Title: Strip1 Striatin-interacting protein 1 in Mus musculus

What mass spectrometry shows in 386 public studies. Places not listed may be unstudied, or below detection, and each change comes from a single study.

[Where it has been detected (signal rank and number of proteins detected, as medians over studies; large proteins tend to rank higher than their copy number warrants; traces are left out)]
- embryo head  rank 1000 of 7400 (1 study)
- mast cells  rank 1200 of 6600 (1 study)
- hippocampal neurons  rank 1600 of 8000 (1 study)
- cortical neurons (Mus musculus with West Nile virus)  rank 1300 of 4800 (1 study)
- saliva  rank 1000 of 2700 (1 study)
- late 1-cell embryo  rank 1400 of 5200 (2 studies, 1300 to 1400)
- activated CD4+ T cells  rank 1300 of 4600 (2 studies, 1300 to 1400)
- liver sinusoidal endothelial cells  rank 1600 of 6500 (1 study)
- MII oocytes  rank 1500 of 5200 (2 studies)
- dentate gyrus  rank 1400 of 4700 (1 study)
- kidney glomerulus  rank 2000 of 8800 (1 study)
- B16-F10 cells  rank 1900 of 7400 (1 study)
- immortalized macrophages  rank 1600 of 4900 (1 study)
- lens  rank 1300 of 3100 (2 studies, 1100 to 1400)
- C2C12 myoblasts  rank 970 of 1700 (1 study)
- spinal cord stem cell cultures  rank 1700 of 4900 (1 study)
- spleen B cells  rank 1800 of 5900 (2 studies, 1700 to 1900)
- granulosa cells  rank 1400 of 3200 (1 study)
- glomeruli  rank 2400 of 9700 (1 study)
- lung fibroblasts  rank 2100 of 7100 (1 study)
- neocortex  rank 1800 of 5100 (1 study)
- pericytes  rank 1800 of 5000 (1 study)
- liver endothelial cells  rank 1600 of 4100 (1 study)
- muscle stem cells  rank 2000 of 5900 (2 studies, 910 to 3000)
- activated B cells  rank 2300 of 7800 (2 studies, 2100 to 2500)
- nucleus pulposus  rank 1700 of 4300 (1 study)
- late 2-cell embryo  rank 1900 of 5200 (2 studies, 1800 to 2100)
- embryonic cerebral cortex  rank 2100 of 6200 (2 studies, 2000 to 2300)
- anterior presomitic mesoderm  rank 2300 of 7500 (1 study)
- B cells  rank 2100 of 6000 (3 studies, 1800 to 2300)
- lung neutrophils  rank 1700 of 4000 (2 studies)
- spinal cord neural stem cells  rank 2000 of 5400 (1 study)
- prefrontal cortex  rank 2000 of 5600 (4 studies, 1600 to 2200)
- BMA3.1A7 cells  rank 2100 of 5500 (1 study)
- thalamus  rank 2600 of 8800 (1 study)
- frontal cortex  rank 2100 of 5400 (2 studies, 530 to 3600)
- muscle-tendon junction  rank 1600 of 3400 (1 study)
- somites  rank 2400 of 7500 (1 study)
- thoracic aorta  rank 2500 of 7900 (1 study)
- cortical neurons  rank 2100 of 5500 (7 studies, 790 to 3700)
- podocytes  rank 2500 of 7400 (1 study)
- bone marrow neutrophils  rank 1900 of 4100 (2 studies, 1500 to 2300)
- primary neurons  rank 2800 of 9200 (1 study)
- lung  rank 2500 of 6800 (10 studies, middle half 2200 to 3000)
- B16 cells  rank 2200 of 5600 (1 study)
- brain  rank 2300 of 5800 (34 studies, middle half 2000 to 2700)
- colon  rank 2700 of 8200 (4 studies, 1800 to 3100)
- macrophages  rank 2300 of 5500 (2 studies, 960 to 3600)
- T cells  rank 2400 of 6100 (3 studies, 1700 to 3400)
- hippocampus  rank 2200 of 5000 (28 studies, middle half 1800 to 2500)
- diaphragm  rank 2400 of 6100 (1 study)
- J774A.1 cells  rank 2400 of 5900 (1 study)
- blastocyst  rank 2300 of 5200 (2 studies, 2100 to 2500)
- hypothalamus  rank 2600 of 6700 (4 studies, 1800 to 4100)
- sciatic nerve  rank 2600 of 6400 (3 studies, 1800 to 3300)
- embryo  rank 2400 of 5400 (2 studies, 1300 to 3500)
- oocytes  rank 2000 of 3700 (3 studies, 1500 to 2600)
- cardiac outflow tract  rank 2600 of 6200 (1 study)
- thymus  rank 2900 of 7900 (2 studies, 2400 to 3400)
- bEnd.3 cells  rank 2400 of 5300 (2 studies, 1800 to 3000)
- retina  rank 2600 of 5900 (6 studies, 1200 to 3300)
- adipose tissue  rank 2700 of 6500 (1 study)
- embryonic fibroblasts  rank 2700 of 6500 (18 studies, middle half 2500 to 3000)
- nucleus accumbens  rank 2400 of 5400 (1 study)
- pancreatic islets  rank 2900 of 7200 (4 studies, 2400 to 3700)
- mIMCD-3 cells  rank 2400 of 5100 (2 studies, 2000 to 2800)
- C2C12 cells  rank 2600 of 6100 (2 studies, 2200 to 3100)
- naive CD8+ T cells  rank 2300 of 4700 (2 studies, 2100 to 2600)
- preosteoclasts  rank 2600 of 5600 (1 study)
- tibialis anterior muscle  rank 1900 of 3000 (1 study)
- posterior presomitic mesoderm  rank 3000 of 7400 (1 study)
- NIH-3T3 cells  rank 2600 of 5700 (5 studies, 2200 to 4400)
- cerebral cortex  rank 2600 of 5600 (12 studies, middle half 2400 to 2800)
- spermatogonia  rank 3000 of 7300 (1 study)
- 3T3-L1 adipocytes  rank 1900 of 3000 (1 study)
- spermatocytes  rank 3000 of 7000 (1 study)
- bone marrow-derived macrophages  rank 2800 of 6200 (7 studies, 2000 to 3400)
- jejunum  rank 3100 of 7600 (2 studies, 2400 to 3800)
- naive CD4+ T cells  rank 2300 of 4200 (2 studies, 2000 to 2600)
- colon epithelial cells  rank 3000 of 6800 (3 studies, 2500 to 3200)
- colon epithelium (Mus musculus with Citrobacter rodentium)  rank 2900 of 6300 (1 study)
- natural killer cells  rank 2400 of 4600 (2 studies, 2000 to 2900)
- MutuDC cells  rank 2900 of 6400 (1 study)
- cortico-hippocampal neurons  rank 2200 of 3800 (1 study)
- forebrain  rank 3200 of 7600 (1 study)
- Ba/F3 cells  rank 2600 of 4900 (1 study)
- paw skin  rank 3000 of 6900 (2 studies, 2800 to 3300)
- LLC cells  rank 2700 of 5500 (1 study)
- pancreas  rank 3300 of 7900 (1 study)
- lymph node T cells  rank 3100 of 7000 (1 study)
- splenic red pulp macrophages  rank 2900 of 6400 (1 study)
- RAW264.7 cells  rank 2700 of 5300 (3 studies, 2200 to 2700)
- MEF cells  rank 2600 of 5100 (1 study)
- corpus callosum  rank 2600 of 5100 (2 studies, 2400 to 2900)
- spinal cord macrophages  rank 3400 of 8400 (1 study)
- CD4+ T cells  rank 3100 of 7100 (7 studies, 2000 to 4200)
- subcutaneous white adipose tissue  rank 3100 of 6900 (2 studies, 2800 to 3300)
- CD8+ T cells  rank 3100 of 6800 (10 studies, middle half 2800 to 3300)
- Hoxb8-derived neutrophils  rank 2300 of 3900 (1 study)
- spinal cord  rank 2700 of 5400 (2 studies, 1900 to 3600)
- glomerulus  rank 2700 of 5100 (4 studies, 1800 to 2800)
- bone marrow  rank 3300 of 7600 (2 studies)
- striatum  rank 3100 of 6500 (5 studies, 1900 to 4300)
- tenocytes  rank 3000 of 6200 (1 study)
- cultured microglia  rank 3200 of 7000 (1 study)
- Th17 cells  rank 2600 of 4600 (2 studies, 1900 to 3300)
- fetal liver HSPCs  rank 2200 of 3300 (1 study)
- cytotoxic T cells  rank 3100 of 6600 (5 studies, 2700 to 3700)
- fibroblasts  rank 3100 of 6400 (2 studies)
- GT1-7 cells  rank 2300 of 3700 (1 study)
- full-grown oocytes  rank 2200 of 3400 (1 study)
- gastric epithelial cells  rank 2600 of 4400 (1 study)
- KP-1 cells  rank 2300 of 3600 (1 study)
- KPK cells  rank 2400 of 3700 (1 study)
- brain endothelial cells  rank 3100 of 6400 (2 studies, 3100 to 3200)
- gastrocnemius muscle  rank 2700 of 4700 (2 studies, 2500 to 2800)
- tendon  rank 2400 of 3600 (1 study)
- immortalized bone marrow-derived macrophages  rank 2800 of 5100 (3 studies, 2700 to 2800)
- spleen  rank 3400 of 7500 (9 studies, middle half 2400 to 3800)
- calvarial osteoblasts  rank 2700 of 4800 (1 study)
- gonadal white adipocytes  rank 3400 of 7600 (1 study)
- cerebellum  rank 3200 of 6600 (3 studies, 3100 to 4400)
- cortical cultures (Mus musculus with Human alphaherpesvirus 1)  rank 2500 of 4100 (1 study)
- pluripotent stem cells  rank 3300 of 7000 (1 study)
- small cell lung cancer cells  rank 3000 of 5700 (1 study)
- cortex  rank 2900 of 5400 (2 studies, 2500 to 3400)
- glomerular endothelial cells  rank 2500 of 4000 (1 study)
- midbrain  rank 2900 of 5100 (1 study)
- quadriceps muscle  rank 2800 of 4700 (2 studies, 2700 to 2800)
- skeletal muscle  rank 2500 of 3700 (6 studies, 1300 to 3700)
- lung tumor  rank 3000 of 5500 (1 study)
- embryonic stem cells  rank 3200 of 6200 (12 studies, middle half 3000 to 3700)
- marginal zone B cells  rank 2900 of 4900 (1 study)
- splenic marginal zone B cells  rank 2900 of 4900 (1 study)
- back skin  rank 2500 of 3600 (1 study)
- neural retina  rank 3300 of 6200 (2 studies, 3100 to 3400)
- iKras PDAC cells  rank 3000 of 5100 (1 study)
- head  rank 3200 of 5800 (1 study)
- LM3 cells  rank 3200 of 5800 (1 study)
- CGR8 cells  rank 3300 of 6000 (1 study)
- stomach  rank 3700 of 7700 (3 studies, 2300 to 3800)
- bone marrow pro/pre-B cells  rank 2700 of 4200 (1 study)
- cortical cultures  rank 2800 of 4200 (1 study)
- olfactory bulb  rank 3100 of 5200 (2 studies, 2400 to 3900)
- soleus muscle  rank 3100 of 5100 (2 studies, 2900 to 3300)
- brown adipose tissue  rank 3400 of 6100 (3 studies, 2300 to 4200)
- cortical astrocytes  rank 3500 of 6500 (1 study)
- cancer-associated fibroblasts  rank 3200 of 5500 (1 study)
- heart left ventricle  rank 3100 of 5000 (1 study)
- γδT17 cells  rank 3400 of 6100 (1 study)
- AML cells  rank 3300 of 5600 (1 study)
- kidney  rank 3600 of 6700 (11 studies, middle half 3000 to 4000)
- retinal progenitor cells  rank 3100 of 4700 (1 study)
- hepatoma cells  rank 4200 of 8600 (1 study)
- peritoneal macrophages  rank 3700 of 6800 (1 study)
- Th2 cells  rank 3800 of 7200 (2 studies, 2900 to 4700)
- subcutaneous adipose tissue  rank 4200 of 8700 (1 study)
- intestinal epithelial cells  rank 3900 of 7300 (1 study)
- hepatocytes  rank 4000 of 7700 (2 studies)
- round spermatids  rank 3800 of 7000 (1 study)
- blood myeloid cells  rank 3500 of 6000 (1 study)
- blood progenitor cells  rank 4200 of 8300 (1 study)
- forebrain excitatory neurons  rank 3100 of 4700 (1 study)
- NSC-34 cells  rank 3700 of 6300 (1 study)
- gastruloids  rank 3400 of 5500 (1 study)
- cultured hippocampal neurons  rank 3100 of 4400 (1 study)
- N9 microglia  rank 3700 of 6300 (1 study)
- Hepa 1-6 cells  rank 3700 of 6100 (2 studies, 2700 to 4600)
- pancreatic cancer cells  rank 4000 of 7100 (1 study)
- primary myoblasts  rank 3600 of 6000 (1 study)
- liver  rank 3800 of 6500 (24 studies, middle half 3400 to 4300)
- visceral adipose tissue  rank 4400 of 8700 (1 study)
- microglia  rank 3800 of 6300 (7 studies, 2200 to 6400)
- intestine  rank 4300 of 7800 (2 studies, 3500 to 5000)
- cardiomyocytes  rank 3600 of 5500 (1 study)
- activated splenocytes  rank 3500 of 5000 (1 study)
- large intestine  rank 4200 of 7300 (1 study)
- ovary  rank 4100 of 6900 (2 studies, 3600 to 4600)
- small intestine  rank 3800 of 6000 (2 studies, 3100 to 4600)
- MIN6 cells  rank 4500 of 8300 (1 study)
- intestinal organoids  rank 3600 of 5300 (2 studies, 3200 to 4100)
- mini-oocytes  rank 3900 of 6000 (1 study)
- BV-2 cells  rank 4000 of 6200 (3 studies, 3900 to 4200)
- ileum  rank 4000 of 6100 (1 study)
- testis  rank 4700 of 8400 (3 studies, 2500 to 6800)
- distal colon  rank 4000 of 6000 (1 study)
- forearm bone  rank 4200 of 6400 (1 study)
- proximal colon  rank 4100 of 5900 (1 study)
- hematopoietic progenitor cells  rank 4500 of 6600 (1 study)
- dorsal root ganglion  rank 5200 of 8800 (2 studies, 4900 to 5600)
- IMG microglial cells  rank 5000 of 7700 (2 studies, 4900 to 5000)

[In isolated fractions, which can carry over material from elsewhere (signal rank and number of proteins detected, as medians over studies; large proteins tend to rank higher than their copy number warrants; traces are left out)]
- cerebral cortex, synaptoneurosomes  rank 1400 of 8600 (1 study)
- C2C12 cells, cytoplasm  rank 2000 of 6900 (1 study)
- striatum, synaptosomes  rank 2200 of 7800 (1 study)
- hippocampus, cytosol  rank 2200 of 7800 (1 study)

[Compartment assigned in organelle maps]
- cytoplasm  liver

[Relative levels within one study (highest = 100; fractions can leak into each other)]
- brain 100, kidney 56, liver 49
- late 1-cell embryo 100, MII oocytes 91, late 2-cell embryo 54, 4-cell embryo 53, down to 8-cell embryo 47
- cultured microglia 100, BV-2 cells 64, microglia 41
- cerebral cortex 100, hippocampus 92, cerebellum 49
- brain 100, kidney 65, liver 56
- sciatic nerve 100, paw skin 66, dorsal root ganglion 34, dorsal spinal cord 24
- fractions of neural stem cells: cytosol 100, whole 85, nucleus 35

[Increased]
- EpCAM+ colonic epithelial cells sorted from distal colon of C57BL/6 mice; wild-type C. rodentium-attached cells (6 dpi) vs uninfected: 1.4x (n=3)
- EpCAM+ colonic epithelial cells sorted from distal colon of C57BL/6 mice; CRM12 C. rodentium-attached cells (6 dpi) vs uninfected: 1.4x (n=3)
- mouse E14Tg2a embryonic stem cells; 2iL to serum/LIF for 1 day vs 2iL: 1.6x (n=3)
- mouse embryonic stem cell-derived gastruloids; 120 h vs 0 h: 1.8x (n=3)
- neutrophils differentiated from mouse Hoxb8 cells for 4 days vs mouse Hoxb8 cell-derived progenitors, before differentiation; day 4 neutrophils vs day 0 progenitors, control cells: 2.1x (n=3)
- cytoplasmic fraction of livers from 3-month-old C57BL/6 mice; hepatocyte-specific Atg7 knockout vs control: 1.8x
- mouse NIH-3T3 fibroblasts; valinomycin with oleic acid vs valinomycin alone: 2.3x (n=3)
- sorted blood reticulocytes of mice; Maea conditional knockout (Vav1-Cre) vs wild type: 1.7x (n=2)
- testis of six-week-old male C57 mice; NHWD870 (4 mg/kg, 3 weeks) vs untreated: 1.3x (n=3)

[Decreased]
- B cells purified from lymph nodes of adult C57BL/6 mice; anti-CD40 + IL-4 (40 h) vs naive: 1.5x (n=3)
- B cells purified from lymph nodes of adult C57BL/6 mice; anti-IgM (40 h) vs naive: 2.1x (n=3)
- B cells purified from lymph nodes of adult C57BL/6 mice; anti-IgM + anti-CD40 (40 h) vs naive: 2.2x (n=3)
- B cells purified from lymph nodes of adult C57BL/6 mice; anti-IgM + anti-CD40 + IL-4 (40 h) vs naive: 2x (n=3)
- B cells purified from lymph nodes of adult C57BL/6 mice; anti-IgM + IL-4 (40 h) vs naive: 1.8x (n=3)
- blastocysts from C57BL/6J female x PWK/PhJ male mice, cultured in vitro from 8-cell embryos vs full-grown oocytes of C57BL/6J female mice; blastocyst vs full-grown oocyte: 2x (n=2)
- CD8+ T cells from wild-type mice; CD3/CD28 stimulation for 48 h vs not stimulated, Foxk1 knockout: 2.3x (n=4)
- immortalized mouse macrophages (wild type); LPS (6 h) vs untreated: 1.7x (n=3)
- immortalized mouse macrophages (wild type); LPS (24 h) vs untreated: 1.5x (n=3)
- mouse oocytes and preimplantation embryos; late 2-cell embryo vs late 1-cell embryo: 1.7x (n=3)
- mouse NIH-3T3 fibroblasts; valinomycin vs vehicle: 1.8x (n=3)

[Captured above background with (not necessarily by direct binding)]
- pull-downs with biotinylated peptides from sciatic nerve axoplasm of mice; R3 peptide pull-down vs A3 control peptide pull-down: quantified only in R3 peptide (n=3)
- pull-downs with biotinylated peptides from sciatic nerve axoplasm of mice; R4 peptide pull-down vs N4 control peptide pull-down: quantified only in R4 peptide (n=3)

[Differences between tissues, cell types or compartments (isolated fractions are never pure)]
- Mus musculus; brain capillary fraction vs whole brain lysate: 1.6x lower (n=4)
- Mus musculus; cerebellum vs frontal cortex: 1.6x lower (n=8)
- Mus musculus; kidney vs brain: 1.8x lower (n=2)
- Mus musculus; kidney vs brain: 1.6x lower (n=2)
- Mus musculus; liver vs brain: 2x lower (n=2)
- Mus musculus; liver vs brain: 1.8x lower (n=2)
- Mus musculus nuclear extract; lung vs liver, ZT7: 2.9x higher (n=3)
- mouse neural stem cells; nucleus vs whole cell input: 2.4x lower (n=4)
- mouse neural stem cells; nucleus vs cytosol: 2.9x lower (n=4)
- soleus muscle of mice, dissected into parts; tendon vs muscle-tendon junction: 1.8x lower (n=4)

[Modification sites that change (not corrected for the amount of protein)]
- S335 phosphorylation (Q8C079): mouse 3T3-L1 adipocytes differentiated in culture; dexamethasone vs untreated, both insulin-stimulated: 1.7x lower (n=4)
- S335 phosphorylation (Q8C079): mouse 3T3-L1 adipocytes differentiated in culture; dexamethasone vs untreated, both unstimulated: 1.9x lower (n=4)
- S335 phosphorylation (Q8C079): mouse Ba/F3 pro-B cells expressing JAK2; EPO vs untreated, wild-type JAK2: 1.5x higher (n=4)
- S339 phosphorylation (Q8C079): ULK1/ULK2 double knockout mouse embryonic fibroblasts; HBSS starvation (1 h) vs fed DMEM, in ULK1-re-expressing cells: 3x lower (n=5)
- S341 phosphorylation (Q8C079): mouse 3T3-L1 adipocytes differentiated in culture; dexamethasone vs untreated, both unstimulated: 2x higher (n=4)